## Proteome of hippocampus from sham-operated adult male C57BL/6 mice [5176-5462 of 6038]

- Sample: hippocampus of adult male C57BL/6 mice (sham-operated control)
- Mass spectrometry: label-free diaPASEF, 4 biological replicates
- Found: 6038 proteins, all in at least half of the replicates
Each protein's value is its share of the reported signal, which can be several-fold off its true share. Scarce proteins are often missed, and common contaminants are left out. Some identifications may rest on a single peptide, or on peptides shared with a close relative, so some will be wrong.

5176. Gnpat (Dihydroxyacetone phosphate acyltransferase) | 11 ppm
5177. Frs3 (Fibroblast growth factor receptor substrate 3) | 11 ppm
5178. Smndc1 (Survival of motor neuron-related-splicing factor 30) | 11 ppm
5179. Thbs4 (Thrombospondin-4) | 11 ppm
5180. Mb (Myoglobin) | 11 ppm
5181. Clstn3 (Calsyntenin-3) | 11 ppm
5182. Txndc9 (Thioredoxin domain-containing protein 9) | 11 ppm
5183. Tnrc6b (Trinucleotide repeat-containing gene 6B protein) | 11 ppm
5184. Wdr12 (Ribosome biogenesis protein WDR12) | 11 ppm
5185. Otub2 (Ubiquitin thioesterase OTUB2) | 11 ppm
5186. Cds1 (Phosphatidate cytidylyltransferase 1) | 11 ppm
5187. Morn4 (MORN repeat-containing protein 4) | 11 ppm
5188. Rnf123 (E3 ubiquitin-protein ligase RNF123) | 11 ppm
5189. Fastkd2 (FAST kinase domain-containing protein 2, mitochondrial) | 11 ppm
5190. Dner (Delta and Notch-like epidermal growth factor-related receptor) | 11 ppm
5191. St8sia3 (Alpha-N-acetylneuraminate alpha-2,8-sialyltransferase ST8SIA3) | 11 ppm
5192. Q8K1L6 (Uncharacterized protein C16orf74 homolog) | 11 ppm
5193. Kif3c (Kinesin-like protein KIF3C) | 11 ppm
5194. Rbm26 (RNA-binding protein 26) | 11 ppm
5195. Cpeb4 (Cytoplasmic polyadenylation element-binding protein 4) | 11 ppm
5196. Epg5 (Ectopic P granules protein 5 homolog) | 11 ppm
5197. Mrpl20 (Large ribosomal subunit protein bL20m) | 11 ppm
5198. Cdc40 (Pre-mRNA-processing factor 17) | 11 ppm
5199. Adnp (Activity-dependent neuroprotector homeobox protein) | 11 ppm
5200. Ltn1 (E3 ubiquitin-protein ligase listerin) | 11 ppm
5201. Wipi1 (WD repeat domain phosphoinositide-interacting protein 1) | 11 ppm
5202. Ccm2 (Cerebral cavernous malformations protein 2 homolog) | 11 ppm
5203. Ccs (Copper chaperone for superoxide dismutase) | 11 ppm
5204. Vps9d1 (VPS9 domain-containing protein 1) | 11 ppm
5205. Tmem87a (Transmembrane protein 87A) | 11 ppm
5206. Neto2 (Neuropilin and tolloid-like protein 2) | 11 ppm
5207. Hmg20a (High mobility group protein 20A) | 11 ppm
5208. Inpp4b (Type II inositol 3,4-bisphosphate 4-phosphatase) | 11 ppm
5209. Timp2 (Metalloproteinase inhibitor 2) | 11 ppm
5210. Micall1 (MICAL-like protein 1) | 11 ppm
5211. Smarca4 (SWI/SNF-related matrix-associated actin-dependent regulator of chromatin subfamily A member 4) | 11 ppm
5212. Plxdc2 (Plexin domain-containing protein 2) | 11 ppm
5213. Zc3h14 (Zinc finger CCCH domain-containing protein 14) | 11 ppm
5214. Coil (Coilin) | 11 ppm
5215. Tmem259 (Membralin) | 11 ppm
5216. Ndufaf6 (NADH dehydrogenase (ubiquinone) complex I, assembly factor 6) | 11 ppm
5217. Sdf2l1 (Stromal cell-derived factor 2-like protein 1) | 11 ppm
5218. Szrd1 (SUZ RNA-binding domain-containing) | 11 ppm
5219. Rps6ka4 (Ribosomal protein S6 kinase alpha-4) | 11 ppm
5220. Znf365 (Protein ZNF365) | 11 ppm
5221. Zc3h18 (Zinc finger CCCH domain-containing protein 18) | 10 ppm
5222. Itgam (Integrin alpha-M) | 10 ppm
5223. Atg9a (Autophagy-related protein 9A) | 10 ppm
5224. Rbm15 (RNA-binding protein 15) | 10 ppm
5225. Gfra1 (GDNF family receptor alpha-1) | 10 ppm
5226. Klhl11 (Kelch-like protein 11) | 10 ppm
5227. Ppil3 (Peptidyl-prolyl cis-trans isomerase-like 3) | 10 ppm
5228. Chac2 (Putative glutathione-specific gamma-glutamylcyclotransferase 2) | 10 ppm
5229. Itgb1bp1 (Integrin beta-1-binding protein 1) | 10 ppm
5230. Cradd (Death domain-containing protein CRADD) | 10 ppm
5231. Tfcp2 (Alpha-globin transcription factor CP2) | 10 ppm
5232. Dapk3 (Death-associated protein kinase 3) | 10 ppm
5233. Atg2a (Autophagy-related protein 2 homolog A) | 10 ppm
5234. Dact3 (Dapper homolog 3) | 10 ppm
5235. Ccdc91 (Coiled-coil domain-containing protein 91) | 10 ppm
5236. Arsg (Arylsulfatase G) | 10 ppm
5237. Fndc3a (Fibronectin type-III domain-containing protein 3A) | 10 ppm
5238. Nubp2 (Cytosolic Fe-S cluster assembly factor NUBP2) | 10 ppm
5239. Mrpl1 (Large ribosomal subunit protein uL1m) | 10 ppm
5240. Tram1 (Translocating chain-associated membrane protein 1) | 10 ppm
5241. Psd2 (PH and SEC7 domain-containing protein 2) | 10 ppm
5242. Lyst (Lysosomal-trafficking regulator) | 10 ppm
5243. Ptpn4 (Tyrosine-protein phosphatase non-receptor type 4) | 10 ppm
5244. Cep97 (Centrosomal protein of 97 kDa) | 10 ppm
5245. Stx5 (Syntaxin-5) | 10 ppm
5246. Rtn2 (Reticulon-2) | 10 ppm
5247. Crhbp (Corticotropin-releasing factor-binding protein) | 10 ppm
5248. Angel2 (Protein angel homolog 2) | 10 ppm
5249. Arhgef18 (Rho guanine nucleotide exchange factor 18) | 10 ppm
5250. Map3k10 (Mitogen-activated protein kinase kinase kinase 10) | 10 ppm
5251. Msi1 (RNA-binding protein Musashi homolog 1) | 10 ppm
5252. Adcy6 (Adenylate cyclase type 6) | 10 ppm
5253. Lama5 (Laminin subunit alpha-5) | 10 ppm
5254. Slitrk4 (SLIT and NTRK-like protein 4) | 10 ppm
5255. Cnnm3 (Metal transporter CNNM3) | 10 ppm
5256. Phlda3 (Pleckstrin homology-like domain family A member 3) | 10 ppm
5257. Bola3 (BolA-like protein 3) | 10 ppm
5258. Nxn (Nucleoredoxin) | 10 ppm
5259. Hexim1 (Protein HEXIM1) | 10 ppm
5260. Raver1 (Ribonucleoprotein PTB-binding 1) | 10 ppm
5261. Sfxn4 (Sideroflexin-4) | 10 ppm
5262. Ccdc134 (Coiled-coil domain-containing protein 134) | 10 ppm
5263. Sorbs3 (Vinexin) | 10 ppm
5264. Ptprt (Receptor-type tyrosine-protein phosphatase T) | 10 ppm
5265. Dusp14 (Dual specificity protein phosphatase 14) | 10 ppm
5266. Khdrbs2 (KH domain-containing, RNA-binding, signal transduction-associated protein 2) | 10 ppm
5267. Gpr89 (Golgi pH regulator) | 10 ppm
5268. Map3k7 (Mitogen-activated protein kinase kinase kinase 7) | 10 ppm
5269. Prex2 (Phosphatidylinositol 3,4,5-trisphosphate-dependent Rac exchanger 2 protein) | 10 ppm
5270. Gjc2 (Gap junction gamma-2 protein) | 10 ppm
5271. Arfgap3 (ADP-ribosylation factor GTPase-activating protein 3) | 10 ppm
5272. Mrpl52 (Large ribosomal subunit protein mL52) | 10 ppm
5273. Cavin2 (Caveolae-associated protein 2) | 10 ppm
5274. Crybb1 (Beta-crystallin B1) | 10 ppm
5275. Unc5c (Netrin receptor UNC5C) | 10 ppm
5276. Dph2 (2-(3-amino-3-carboxypropyl)histidine synthase subunit 2) | 10 ppm
5277. Rsl1d1 (Ribosomal L1 domain-containing protein 1) | 10 ppm
5278. Itgb2 (Integrin beta-2) | 10 ppm
5279. Slc18a3 (Vesicular acetylcholine transporter) | 10 ppm
5280. Bcl11b (B-cell lymphoma/leukemia 11B) | 10 ppm
5281. Q8K207 (Uncharacterized protein C1orf21 homolog) | 9.9 ppm
5282. Itih2 (Inter-alpha-trypsin inhibitor heavy chain H2) | 9.9 ppm
5283. Slit1 (Slit homolog 1 protein) | 9.9 ppm
5284. Map9 (Microtubule-associated protein 9) | 9.9 ppm
5285. Dusp28 (Dual specificity phosphatase 28) | 9.9 ppm
5286. Ppp4r3a (Serine/threonine-protein phosphatase 4 regulatory subunit 3A) | 9.9 ppm
5287. Scrib (Protein scribble homolog) | 9.9 ppm
5288. Sdf4 (45 kDa calcium-binding protein) | 9.9 ppm
5289. Ankrd34b (Ankyrin repeat domain-containing protein 34B) | 9.9 ppm
5290. Timm10b (Mitochondrial import inner membrane translocase subunit Tim10 B) | 9.9 ppm
5291. Polr2a (DNA-directed RNA polymerase II subunit RPB1) | 9.8 ppm
5292. Sdhaf1 (Succinate dehydrogenase assembly factor 1, mitochondrial) | 9.8 ppm
5293. Efna3 (Ephrin-A3) | 9.8 ppm
5294. Itfg2 (KICSTOR complex protein ITFG2) | 9.8 ppm
5295. Gng11 (Guanine nucleotide-binding protein G(I)/G(S)/G(O) subunit gamma-11) | 9.8 ppm
5296. Slc41a1 (Solute carrier family 41 member 1) | 9.8 ppm
5297. Abtb3 (Ankyrin repeat- and BTB/POZ domain-containing protein 3) | 9.8 ppm
5298. Mavs (Mitochondrial antiviral-signaling protein) | 9.8 ppm
5299. Mid1ip1 (Mid1-interacting protein 1) | 9.8 ppm
5300. Ccdc9 (Coiled-coil domain-containing protein 9) | 9.8 ppm
5301. Abcb9 (ABC-type oligopeptide transporter ABCB9) | 9.8 ppm
5302. Hsd17b7 (3-keto-steroid reductase/17-beta-hydroxysteroid dehydrogenase 7) | 9.8 ppm
5303. Ngly1 (Peptide-N(4)-(N-acetyl-beta-glucosaminyl)asparagine amidase) | 9.7 ppm
5304. Dync2i2 (Cytoplasmic dynein 2 intermediate chain 2) | 9.7 ppm
5305. Slc7a4 (Cationic amino acid transporter 4) | 9.7 ppm
5306. Nptx2 (Neuronal pentraxin-2) | 9.7 ppm
5307. Akap1 (A-kinase anchor protein 1, mitochondrial) | 9.7 ppm
5308. Aif1 (Allograft inflammatory factor 1) | 9.7 ppm
5309. Tubgcp4 (Gamma-tubulin complex component 4) | 9.6 ppm
5310. Serp2 (Stress-associated endoplasmic reticulum protein 2) | 9.6 ppm
5311. Arid1b (AT-rich interactive domain-containing protein 1B) | 9.6 ppm
5312. Pbxip1 (Pre-B-cell leukemia transcription factor-interacting protein 1) | 9.6 ppm
5313. Fbxo31 (F-box only protein 31) | 9.6 ppm
5314. Srxn1 (Sulfiredoxin-1) | 9.6 ppm
5315. Slc7a6os (Probable RNA polymerase II nuclear localization protein SLC7A6OS) | 9.6 ppm
5316. Mrfap1 (MORF4 family-associated protein 1) | 9.6 ppm
5317. Otud4 (OTU domain-containing protein 4) | 9.6 ppm
5318. Sema4f (Semaphorin-4F) | 9.6 ppm
5319. Lrrn1 (Leucine-rich repeat neuronal protein 1) | 9.6 ppm
5320. Cpsf2 (Cleavage and polyadenylation specificity factor subunit 2) | 9.6 ppm
5321. Cog2 (Conserved oligomeric Golgi complex subunit 2) | 9.6 ppm
5322. Flrt2 (Leucine-rich repeat transmembrane protein FLRT2) | 9.5 ppm
5323. Dennd5a (DENN domain-containing protein 5A) | 9.5 ppm
5324. Kxd1 (KxDL motif-containing protein 1) | 9.5 ppm
5325. Ubxn2b (UBX domain-containing protein 2B) | 9.5 ppm
5326. Mctp1 (Multiple C2 and transmembrane domain-containing protein 1) | 9.5 ppm
5327. Rprd2 (Regulation of nuclear pre-mRNA domain-containing protein 2) | 9.5 ppm
5328. Lurap1 (Leucine rich adaptor protein 1) | 9.5 ppm
5329. Iws1 (Protein IWS1 homolog) | 9.4 ppm
5330. Champ1 (Chromosome alignment-maintaining phosphoprotein 1) | 9.4 ppm
5331. Hebp2 (Heme-binding protein 2) | 9.4 ppm
5332. Celsr2 (Cadherin EGF LAG seven-pass G-type receptor 2) | 9.4 ppm
5333. Bag1 (BAG family molecular chaperone regulator 1) | 9.4 ppm
5334. Col6a2 (Collagen alpha-2(VI) chain) | 9.4 ppm
5335. Ulk3 (Serine/threonine-protein kinase ULK3) | 9.4 ppm
5336. Coa6 (Cytochrome c oxidase assembly factor 6 homolog) | 9.4 ppm
5337. Rtkn (Rhotekin) | 9.4 ppm
5338. Enpep (Glutamyl aminopeptidase) | 9.4 ppm
5339. Zc3hc1 (Zinc finger C3HC-type protein 1) | 9.4 ppm
5340. Nacad (NAC-alpha domain-containing protein 1) | 9.4 ppm
5341. Tmcc3 (Transmembrane and coiled-coil domain protein 3) | 9.4 ppm
5342. Tmem242 (Transmembrane protein 242) | 9.4 ppm
5343. Ankle2 (Ankyrin repeat and LEM domain-containing protein 2) | 9.3 ppm
5344. Sgsm2 (Small G protein signaling modulator 2) | 9.3 ppm
5345. Ints9 (Integrator complex subunit 9) | 9.3 ppm
5346. Ttc33 (Tetratricopeptide repeat protein 33) | 9.3 ppm
5347. Acad10 (Acyl-CoA dehydrogenase family member 10) | 9.3 ppm
5348. Pycard (Apoptosis-associated speck-like protein containing a CARD) | 9.3 ppm
5349. Tmem175 (Endosomal/lysosomal proton channel TMEM175) | 9.3 ppm
5350. Eppk1 (Epiplakin) | 9.2 ppm
5351. Creld2 (Protein disulfide isomerase Creld2) | 9.2 ppm
5352. Myrip (Rab effector MyRIP) | 9.2 ppm
5353. Irf3 (Interferon regulatory factor 3) | 9.2 ppm
5354. Mief1 (Mitochondrial dynamics protein MID51) | 9.2 ppm
5355. Nde1 (Nuclear distribution protein nudE homolog 1) | 9.2 ppm
5356. Lrrc8b (Volume-regulated anion channel subunit LRRC8B) | 9.2 ppm
5357. Lias (Lipoyl synthase, mitochondrial) | 9.2 ppm
5358. Dpcd (Protein DPCD) | 9.2 ppm
5359. Dcun1d3 (DCN1-like protein 3) | 9.2 ppm
5360. Tmem165 (Putative divalent cation/proton antiporter TMEM165) | 9.2 ppm
5361. Larp4b (La-related protein 4B) | 9.2 ppm
5362. Grb14 (Growth factor receptor-bound protein 14) | 9.1 ppm
5363. Stard5 (StAR-related lipid transfer protein 5) | 9.1 ppm
5364. Tmem135 (Transmembrane protein 135) | 9.1 ppm
5365. Ntpcr (Cancer-related nucleoside-triphosphatase homolog) | 9.1 ppm
5366. Cbln1 (Cerebellin-1) | 9.1 ppm
5367. Mapda (N6-Methyl-AMP deaminase) | 9.1 ppm
5368. Nyap2 (Neuronal tyrosine-phosphorylated phosphoinositide-3-kinase adapter 2) | 9.1 ppm
5369. Ica1l (Islet cell autoantigen 1-like protein) | 9.1 ppm
5370. Ift81 (Intraflagellar transport protein 81 homolog) | 9.1 ppm
5371. Itih5 (Inter-alpha-trypsin inhibitor heavy chain H5) | 9.1 ppm
5372. Cdc73 (Parafibromin) | 9.1 ppm
5373. Ppil2 (RING-type E3 ubiquitin-protein ligase PPIL2) | 9.1 ppm
5374. Glipr2 (Golgi-associated plant pathogenesis-related protein 1) | 9.1 ppm
5375. Clcc1 (Chloride channel CLIC-like protein 1) | 9 ppm
5376. Gtf2a1 (Transcription initiation factor IIA subunit 1) | 9 ppm
5377. Tmem178a (Transmembrane protein 178A) | 9 ppm
5378. Gramd4 (GRAM domain-containing protein 4) | 9 ppm
5379. Cacul1 (CDK2-associated and cullin domain-containing protein 1) | 9 ppm
5380. Hif1an (Hypoxia-inducible factor 1-alpha inhibitor) | 9 ppm
5381. Slc27a2 (Long-chain fatty acid transport protein 2) | 9 ppm
5382. Mtmr3 (Phosphatidylinositol-3,5-bisphosphate 3-phosphatase MTMR3) | 9 ppm
5383. Ercc4 (DNA repair endonuclease XPF) | 9 ppm
5384. Rundc3b (RUN domain-containing protein 3B) | 9 ppm
5385. Nr3c1 (Glucocorticoid receptor) | 9 ppm
5386. Kcnq5 (Potassium voltage-gated channel subfamily KQT member 5) | 9 ppm
5387. Psmd10 (26S proteasome non-ATPase regulatory subunit 10) | 9 ppm
5388. Epha6 (Ephrin type-A receptor 6) | 8.9 ppm
5389. Chd5 (Chromodomain-helicase-DNA-binding protein 5) | 8.9 ppm
5390. Garnl3 (GTPase-activating Rap/Ran-GAP domain-like protein 3) | 8.9 ppm
5391. Slc7a3 (Cationic amino acid transporter 3) | 8.9 ppm
5392. Chrm3 (Muscarinic acetylcholine receptor M3) | 8.9 ppm
5393. Cpsf4 (Cleavage and polyadenylation specificity factor subunit 4) | 8.9 ppm
5394. Slc25a36 (Solute carrier family 25 member 36) | 8.9 ppm
5395. Enpp4 (Bis(5'-adenosyl)-triphosphatase enpp4) | 8.9 ppm
5396. Kcnt1 (Potassium channel subfamily T member 1) | 8.9 ppm
5397. Msto1 (Protein misato homolog 1) | 8.9 ppm
5398. Kazn (Kazrin) | 8.9 ppm
5399. Nub1 (NEDD8 ultimate buster 1) | 8.9 ppm
5400. Slc35g2 (Solute carrier family 35 member G2) | 8.9 ppm
5401. Bok (Bcl-2-related ovarian killer protein) | 8.9 ppm
5402. Asph (Aspartyl/asparaginyl beta-hydroxylase) | 8.9 ppm
5403. Cpq (Carboxypeptidase Q) | 8.9 ppm
5404. Nudt8 (Mitochondrial coenzyme A diphosphatase NUDT8) | 8.9 ppm
5405. Map4k5 (Mitogen-activated protein kinase kinase kinase kinase 5) | 8.9 ppm
5406. Flrt3 (Leucine-rich repeat transmembrane protein FLRT3) | 8.9 ppm
5407. Rnf31 (E3 ubiquitin-protein ligase RNF31) | 8.9 ppm
5408. Txndc15 (Thioredoxin domain-containing protein 15) | 8.9 ppm
5409. Dis3 (Exosome complex exonuclease RRP44) | 8.8 ppm
5410. Cda (Cytidine deaminase) | 8.8 ppm
5411. Nek4 (Serine/threonine-protein kinase Nek4) | 8.8 ppm
5412. Fundc1 (FUN14 domain-containing protein 1) | 8.8 ppm
5413. Prmt3 (Protein arginine N-methyltransferase 3) | 8.8 ppm
5414. Dennd5b (DENN domain-containing protein 5B) | 8.8 ppm
5415. Ptov1 (Prostate tumor-overexpressed gene 1 protein homolog) | 8.8 ppm
5416. Stat5b (Signal transducer and activator of transcription 5B) | 8.8 ppm
5417. Ankrd13a (Ankyrin repeat domain-containing protein 13A) | 8.8 ppm
5418. Smarcal1 (SWI/SNF-related matrix-associated actin-dependent regulator of chromatin subfamily A-like protein 1) | 8.8 ppm
5419. Mrps12 (Small ribosomal subunit protein uS12m) | 8.8 ppm
5420. Ptk7 (Inactive tyrosine-protein kinase 7) | 8.7 ppm
5421. Slc12a4 (Solute carrier family 12 member 4) | 8.7 ppm
5422. Lpp (Lipoma-preferred partner homolog) | 8.7 ppm
5423. Agt (Angiotensinogen) | 8.7 ppm
5424. Urm1 (Ubiquitin-related modifier 1) | 8.7 ppm
5425. Grip1 (Glutamate receptor-interacting protein 1) | 8.7 ppm
5426. Snx25 (Sorting nexin-25) | 8.7 ppm
5427. Gprasp2 (G-protein coupled receptor-associated sorting protein 2) | 8.7 ppm
5428. Ptgfrn (Prostaglandin F2 receptor negative regulator) | 8.7 ppm
5429. Gprasp1 (G-protein coupled receptor-associated sorting protein 1) | 8.7 ppm
5430. Bet1 (BET1 homolog) | 8.6 ppm
5431. Fam91a1 (Protein FAM91A1) | 8.6 ppm
5432. Adck5 (Uncharacterized aarF domain-containing protein kinase 5) | 8.6 ppm
5433. Pla2g6 (85/88 kDa calcium-independent phospholipase A2) | 8.6 ppm
5434. Dop1b (Protein DOP1B) | 8.6 ppm
5435. Smg9 (Nonsense-mediated mRNA decay factor SMG9) | 8.6 ppm
5436. Csmd1 (CUB and sushi domain-containing protein 1) | 8.6 ppm
5437. Gigyf2 (GRB10-interacting GYF protein 2) | 8.6 ppm
5438. Cd151 (CD151 antigen) | 8.6 ppm
5439. Ythdf2 (YTH domain-containing family protein 2) | 8.5 ppm
5440. Tbc1d20 (TBC1 domain family member 20) | 8.5 ppm
5441. Ppp1r16b (Protein phosphatase 1 regulatory inhibitor subunit 16B) | 8.5 ppm
5442. Timm17b (Mitochondrial import inner membrane translocase subunit Tim17-B) | 8.5 ppm
5443. Nprl3 (GATOR1 complex protein NPRL3) | 8.5 ppm
5444. Nemf (Ribosome quality control complex subunit NEMF) | 8.5 ppm
5445. Gemin5 (Gem-associated protein 5) | 8.5 ppm
5446. Cand2 (Cullin-associated NEDD8-dissociated protein 2) | 8.5 ppm
5447. Rims2 (Regulating synaptic membrane exocytosis protein 2) | 8.5 ppm
5448. Rnf112 (RING finger protein 112) | 8.4 ppm
5449. Plekha7 (Pleckstrin homology domain-containing family A member 7) | 8.4 ppm
5450. Depdc5 (GATOR1 complex protein DEPDC5) | 8.4 ppm
5451. Mrps11 (Small ribosomal subunit protein uS11m) | 8.4 ppm
5452. Lama4 (Laminin subunit alpha-4) | 8.4 ppm
5453. Sike1 (Suppressor of IKBKE 1) | 8.4 ppm
5454. Unc119 (Protein unc-119 homolog A) | 8.4 ppm
5455. Kiaa0319l (Dyslexia-associated protein KIAA0319-like protein) | 8.4 ppm
5456. Dok6 (Docking protein 6) | 8.4 ppm
5457. Pid1 (PTB-containing, cubilin and LRP1-interacting protein) | 8.4 ppm
5458. Mvp (Major vault protein) | 8.4 ppm
5459. Cbln4 (Cerebellin-4) | 8.3 ppm
5460. Ca7 (Carbonic anhydrase 7) | 8.3 ppm
5461. Rbbp5 (Retinoblastoma-binding protein 5) | 8.3 ppm
5462. Cdk11b (Cyclin-dependent kinase 11B) | 8.3 ppm